# APZ42_030436 (Troponin C), Daphnia magna [A0A164NRE1]

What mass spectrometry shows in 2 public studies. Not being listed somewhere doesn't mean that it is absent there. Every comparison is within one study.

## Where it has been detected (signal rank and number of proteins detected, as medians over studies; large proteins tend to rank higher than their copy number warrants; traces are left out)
• whole body — #190 of 4400 (1 study)
• whole organism — #370 of 2300 (1 study)
• gut — #1100 of 5000 (1 study)